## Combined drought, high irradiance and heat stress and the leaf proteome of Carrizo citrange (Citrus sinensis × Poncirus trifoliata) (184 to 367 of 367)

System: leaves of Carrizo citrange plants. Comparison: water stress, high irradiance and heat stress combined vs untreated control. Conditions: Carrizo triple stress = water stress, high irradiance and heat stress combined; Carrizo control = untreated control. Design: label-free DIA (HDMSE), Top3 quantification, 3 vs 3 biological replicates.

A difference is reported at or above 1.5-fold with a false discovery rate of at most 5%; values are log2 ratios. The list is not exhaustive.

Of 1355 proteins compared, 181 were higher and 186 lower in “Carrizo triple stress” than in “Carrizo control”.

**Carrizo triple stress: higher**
id,name,log2 ratio,same direction in
XP_006492279.1,Non-specific lipid-transfer protein 4,+1.3,3/3
XP_006484274.1,"Heat shock protein 90-5, chloroplastic",+1.3,3/3
XP_006490754.1,histone H1-like,+1.3,3/3
XP_006484516.1,"Thioredoxin x, chloroplastic",+1.3,3/3
XP_006469595.2,Protein disulfide isomerase-like 2-3,+1.3,3/3
XP_006474461.1,17.7 kDa class II heat shock protein,+1.3,3/3
XP_006464381.1,"10 kda chaperonin 2, chloroplastic",+1.3,3/3
XP_006472141.1,ricin B-like lectin EULS3,+1.3,3/3
XP_006487020.1,Cyclase-like protein 1,+1.3,3/3
XP_006482634.1,Uncharacterized protein at5g39570,+1.3,3/3
XP_006490268.1,embryo-specific protein ATS3B-like,+1.3,3/3
XP_006476503.1,40s ribosomal protein s10-1 isoform x1,+1.2,3/3
XP_006492024.1,"ATP synthase subunit epsilon, mitochondrial",+1.2,3/3
XP_015387465.1,Probable nucleoredoxin 1 isoform x2,+1.2,3/3
XP_006466127.1,Nascent polypeptide-associated complex subunit beta,+1.2,3/3
XP_006481937.1,Protein dj-1 homolog d isoform x2,+1.2,3/3
XP_006483311.1,Cytochrome b-c1 complex subunit 7-2,+1.1,3/3
XP_006485696.1,uncharacterized protein LOC102623761 isoform X3,+1.1,3/3
XP_006492431.1,"Protoporphyrinogen oxidase 1, chloroplastic",+1.1,3/3
XP_006488046.1,Rubisco large subunit-binding protein subunit alpha,+1.1,3/3
XP_006467836.1,Uncharacterized protein loc102612412,+1.1,3/3
XP_006490629.1,40s ribosomal protein s10-1,+1.1,3/3
XP_015381228.1,"Low quality protein, protein dj-1 homolog b-like",+1.1,3/3
NP_001275869.1,secretory phospholipase A2 alpha precursor,+1.1,3/3
XP_006482689.1,"Chaperone protein clpb3, chloroplastic isoform x1",+1.1,3/3
XP_006491902.1,40s ribosomal protein s26-3-like,+1.1,3/3
XP_015385887.1,2-alkenal reductase (nadp(+)-dependent)-like,+1.1,3/3
XP_006491492.1,40s ribosomal protein s6,+1.1,3/3
XP_006473576.1,Cysteine proteinase cot44 isoform x2,+1.0,3/3
XP_006477263.1,Fam10 family protein at4g22670,+1.0,3/3
XP_006476774.1,Carbonic anhydrase 2-like,+1.0,3/3
XP_006477653.1,Chaperone protein clpb1,+1.0,3/3
XP_006477942.1,"persulfide dioxygenase ETHE1 homolog, mitochondrial",+1.0,2/2
XP_015382558.1,"Universal stress protein phos32, partial",+1.0,3/3
XP_006465340.1,Phospholipase d alpha isoform x1,+1.0,3/3
XP_006479309.1,"uncharacterized protein At4g13200, chloroplastic",+0.9,2/2
XP_006484457.1,Ubiquitin receptor rad23d-like,+0.9,3/3
XP_024957621.1,Chromatin remodeling protein shl isoform x2,+0.9,3/3
XP_006487080.1,Probable carboxylesterase 12,+0.9,3/3
XP_006478015.1,Probable glutathione s-transferase,+0.9,3/3
XP_006493028.1,Cell division cycle protein 48 homolog,+0.9,3/3
XP_006477857.1,21 kda seed protein-like,+0.9,3/3
XP_006473247.1,Patellin-3,+0.9,3/3
XP_015388541.1,Auxin-induced protein pcnt115-like isoform x1,+0.9,3/3
XP_006477858.1,21 kda seed protein-like,+0.9,3/3
XP_006464742.1,"3-deoxy-manno-octulosonate cytidylyltransferase, mitochondrial",+0.9,3/3
XP_006467325.1,Multicystatin,+0.9,3/3
XP_006492841.1,Activator of 90 kda heat shock protein atpase homolog,+0.9,3/3
XP_006467022.1,Aconitate hydratase 1,+0.9,3/3
XP_006479994.1,uncharacterized protein LOC102612478,+0.9,3/3
XP_006480549.1,Glutathione s-transferase l3-like,+0.8,3/3
XP_006486127.1,cytochrome b-c1 complex subunit 8,+0.8,3/3
XP_006488950.1,"Rubisco large subunit-binding protein subunit beta, chloroplastic",+0.8,3/3
XP_024953398.1,Nadp-dependent malic enzyme,+0.8,3/3
XP_006467833.1,Clathrin light chain 1-like,+0.8,3/3
XP_006464740.1,Uncharacterized protein loc102621218,+0.8,3/3
XP_006474693.1,"20 kda chaperonin, chloroplastic",+0.8,3/3
XP_006483225.1,"Single-stranded dna-binding protein why1, chloroplastic",+0.8,3/3
XP_006491749.1,Acetylornithine deacetylase,+0.8,3/3
XP_015381136.1,"Low quality protein, heat shock 70 kda protein",+0.8,3/3
XP_006490093.1,21 kda protein-like,+0.8,3/3
XP_024947899.1,Bifunctional bis(5'-adenosyl)-triphosphatase/adenylylsulfatase fhit-like,+0.8,3/3
XP_006484806.1,Peptidyl-prolyl cis-trans isomerase fkbp62,+0.8,3/3
NP_001276072.1,Uncharacterized protein loc102629088,+0.8,3/3
XP_006476337.1,Luminal-binding protein 5,+0.8,3/3
XP_006471654.1,Probable aldo-keto reductase 1 isoform x3,+0.8,3/3
XP_006478801.1,"Peptidyl-prolyl cis-trans isomerase fkbp16-3, chloroplastic",+0.8,3/3
XP_006465620.1,"Photosystem i reaction center subunit vi-2, chloroplastic",+0.8,3/3
XP_006467879.1,Quinone oxidoreductase pig3,+0.8,3/3
XP_006489018.1,Probable polygalacturonase,+0.7,3/3
XP_006476999.1,Adenylate kinase 4,+0.7,3/3
XP_006491647.1,"Rhodanese-like domain-containing protein 14, chloroplastic isoform x1",+0.7,3/3
XP_006475456.1,WD-40 repeat-containing protein MSI4,+0.7,3/3
XP_006487218.1,40s ribosomal protein s25-2,+0.7,3/3
XP_006488027.1,Lactoylglutathione lyase isoform x1,+0.7,3/3
XP_006464474.1,"Malate dehydrogenase, cytoplasmic-like isoform x1",+0.7,3/3
XP_006487774.1,Flowering locus k homology domain isoform x1,+0.7,3/3
XP_006486087.1,Heat shock cognate 70 kda protein,+0.7,3/3
XP_006473010.1,Annexin d2-like,+0.7,3/3
XP_006480546.1,Glutathione s-transferase l3-like,+0.7,3/3
XP_006480857.1,"Ribulose bisphosphate carboxylase/oxygenase activase 2, chloroplastic",+0.7,3/3
XP_006487839.1,Putative phosphatidylglycerol/phosphatidylinositol transfer protein ddb_g0282179,+0.7,3/3
XP_006484736.1,Aspartic proteinase cdr1-like,+0.7,3/3
XP_006490248.1,Enolase-like isoform x2,+0.7,3/3
XP_006486723.1,Probable aquaporin pip2-8,+0.7,3/3
XP_024953162.1,36.4 kda proline-rich protein,+0.7,3/3
XP_006490495.1,Elongation factor 2,+0.7,3/3
XP_024948924.1,"Heat shock 70 kda protein 6, chloroplastic",+0.7,3/3
XP_006469979.1,"Prohibitin-3, mitochondrial",+0.6,3/3
XP_006471422.1,Protein in2-1 homolog b-like,+0.6,3/3
XP_006487788.1,pathogenesis-related protein PR-4-like,+0.6,3/3
XP_015388153.1,Heat shock cognate 70 kda protein 2,+0.6,3/3

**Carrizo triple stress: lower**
id,protein name,log2 ratio,same direction in
XP_006471747.1,Bifunctional l-3-cyanoalanine synthase/cysteine synthase d2 isoform x2,-1.2,3/3
XP_006473665.1,Tubulin beta-6 chain,-1.2,3/3
XP_006493724.1,isocitrate dehydrogenase NADP,-1.2,3/3
XP_024949407.1,60s ribosomal protein l30,-1.2,3/3
XP_006482343.1,"6-phosphogluconate dehydrogenase, decarboxylating 3-like",-1.2,3/3
XP_015385701.1,alpha-galactosidase-like isoform X2,-1.2,3/3
XP_006466861.1,Peroxidase 72,-1.2,3/3
XP_006483030.1,"Pyruvate dehydrogenase e1 component subunit beta-1, mitochondrial",-1.2,3/3
XP_006473275.1,Cysteine proteinase rd21a,-1.2,3/3
XP_006477111.1,Gtp-binding protein yptm2,-1.2,3/3
XP_006487011.1,"D-3-phosphoglycerate dehydrogenase 1, chloroplastic",-1.2,3/3
XP_006478166.1,"Cytochrome c1-2, heme protein, mitochondrial isoform x1",-1.2,3/3
XP_006478916.1,Anthranilate n-methyltransferase-like isoform x2,-1.2,3/3
XP_006490737.1,Guanine nucleotide-binding protein subunit beta-like protein,-1.2,3/3
XP_006488840.1,ATP-citrate synthase beta chain protein 2,-1.2,2/2
XP_006492199.1,copper transport protein ATX1,-1.1,2/2
XP_006483828.1,"Aldehyde dehydrogenase family 2 member b7, mitochondrial",-1.1,3/3
XP_006487431.1,Probable amidase at4g34880,-1.1,3/3
XP_006477900.1,caffeic acid 3-O-methyltransferase-like,-1.1,3/3
XP_006484686.1,protein CDI,-1.1,2/2
XP_006469024.1,14-3-3-like protein d isoform x5,-1.1,3/3
XP_006473164.1,uncharacterized oxidoreductase At4g09670,-1.1,2/2
XP_006480336.1,Pectin acetylesterase 10-like,-1.1,3/3
YP_740522.1,Ribosomal protein s7 (chloroplast),-1.1,3/3
XP_006481986.1,"Magnesium-protoporphyrin ix monomethyl ester oxidative cyclase, chloroplastic",-1.1,3/3
XP_006489069.1,translationally-controlled tumor protein homolog,-1.1,2/2
XP_006489328.1,"Glucose-1-phosphate adenylyltransferase large subunit 3, chloroplastic/amyloplastic",-1.1,3/3
XP_006481460.1,60s ribosomal protein l12,-1.0,3/3
XP_006464764.1,Non-functional nadph-dependent codeinone reductase 2-like,-1.0,3/3
XP_006477708.1,Udp-arabinopyranose mutase 3,-1.0,3/3
XP_006481988.1,Alpha-l-arabinofuranosidase 1-like,-1.0,3/3
XP_006480355.1,aspartic proteinase-like,-1.0,3/3
XP_006490276.1,Subtilisin-like protease sbt1.3,-1.0,3/3
XP_006481614.1,"33 kda ribonucleoprotein, chloroplastic",-1.0,3/3
NP_001275827.1,Phospholipase d alpha,-1.0,3/3
XP_006486757.1,subtilisin-like protease SBT1.6,-1.0,3/3
psbC,Photosystem II CP43 reaction center protein,-1.0,3/3
NP_001275854.1,"Glucose-1-phosphate adenylyltransferase small subunit 2, chloroplastic-like",-1.0,3/3
XP_006485768.1,Protein aspartic protease in guard cell 1,-1.0,3/3
XP_006476776.1,"1-deoxy-D-xylulose 5-phosphate reductoisomerase, chloroplastic",-1.0,3/3
XP_024950574.1,Berberine bridge enzyme-like 21,-1.0,3/3
XP_006481267.1,"2,3-bisphosphoglycerate-independent phosphoglycerate mutase",-1.0,3/3
XP_006492570.1,"Stromal 70 kda heat shock-related protein, chloroplastic",-1.0,3/3
XP_006472794.1,"Delta-aminolevulinic acid dehydratase, chloroplastic",-0.9,3/3
XP_006484530.1,"Porphobilinogen deaminase, chloroplastic",-0.9,3/3
XP_006492082.1,Uncharacterized protein loc102621535,-0.9,3/3
XP_006472543.1,"28 kDa ribonucleoprotein, chloroplastic",-0.9,3/3
XP_006465718.1,Gdsl esterase/lipase apg-like,-0.9,3/3
XP_006492439.1,Pectin acetylesterase 6-like,-0.9,3/3
XP_006483268.1,glutathione S-transferase U17-like,-0.9,3/3
XP_006468308.1,"Ferredoxin--nadp reductase, root isozyme, chloroplastic",-0.9,3/3
XP_006492904.1,"Oxygen-dependent coproporphyrinogen-iii oxidase, chloroplastic isoform x2",-0.9,3/3
XP_006490909.1,"Transketolase, chloroplastic",-0.9,3/3
XP_006474559.1,Pectinesterase,-0.9,3/3
XP_006476582.1,Tubulin beta chain-like,-0.9,3/3
XP_006477967.1,(s)-2-hydroxy-acid oxidase glo1,-0.9,3/3
XP_006486727.1,Glycerate dehydrogenase,-0.8,3/3
XP_006494826.1,"D-3-phosphoglycerate dehydrogenase 2, chloroplastic-like",-0.8,3/3
XP_015385397.1,"Pgr5-like protein 1a, chloroplastic isoform x1",-0.8,3/3
XP_006466351.1,"Serine hydroxymethyltransferase, mitochondrial-like",-0.8,3/3
XP_006466502.1,Subtilisin-like protease sbt1.7,-0.8,3/3
XP_024955155.1,Protein hothead-like isoform x5,-0.8,3/3
XP_006470436.1,L-ascorbate oxidase-like,-0.8,3/3
XP_006477256.1,"Elongation factor g-2, chloroplastic",-0.8,3/3
XP_006481653.1,40s ribosomal protein s5-like,-0.8,3/3
XP_006468899.1,"Cytochrome b-c1 complex subunit rieske-4, mitochondrial-like",-0.8,3/3
XP_006485063.1,uncharacterized protein LOC102618549,-0.8,3/3
XP_006477480.1,"Ribulose-phosphate 3-epimerase, chloroplastic isoform x1",-0.7,3/3
rpl16,Large ribosomal subunit protein uL16c,-0.7,3/3
XP_024958163.1,"Protein plastid transcriptionally active 16, chloroplastic",-0.7,3/3
XP_006473573.1,Beta-galactosidase 5 isoform x2,-0.7,3/3
XP_006486806.1,Proline iminopeptidase,-0.7,3/3
XP_006473049.1,"Fructose-1,6-bisphosphatase, cytosolic",-0.7,3/3
XP_006467421.1,Putative lactoylglutathione lyase,-0.7,3/3
XP_006491285.1,Aspartyl protease family protein 2,-0.7,3/3
XP_006491252.1,"Rhodanese-like domain-containing protein 4, chloroplastic isoform x2",-0.7,3/3
XP_024952107.1,"Probable ribose-5-phosphate isomerase 3, chloroplastic",-0.7,3/3
XP_006492224.1,Serine carboxypeptidase-like 20,-0.7,3/3
XP_006468800.1,"Atp synthase subunit beta, mitochondrial",-0.7,3/3
XP_006467433.1,"Atp synthase gamma chain, chloroplastic",-0.7,3/3
XP_015387348.1,Uncharacterized protein loc107177670,-0.6,3/3
XP_006470350.1,"Peptidyl-prolyl cis-trans isomerase cyp38, chloroplastic isoform x1",-0.6,3/3
XP_006474966.1,Glycerophosphodiester phosphodiesterase gdpdl3,-0.6,3/3
atpB,"ATP synthase subunit beta, chloroplastic",-0.6,3/3
psbB,Photosystem II CP47 reaction center protein,-0.6,3/3
XP_006464566.1,Actin-7,-0.6,3/3
XP_006465804.1,"Alanine aminotransferase 2, mitochondrial",-0.6,3/3
XP_006466953.1,"Ferredoxin--nadp reductase, leaf-type isozyme, chloroplastic",-0.6,3/3
XP_006488930.1,Tubulin alpha-1 chain,-0.6,3/3
XP_006482883.1,"Atp synthase subunit o, mitochondrial",-0.6,3/3
XP_006483753.1,"Pyruvate dehydrogenase e1 component subunit alpha, mitochondrial",-0.6,3/3
XP_006488790.1,"30s ribosomal protein s1, chloroplastic",-0.6,3/3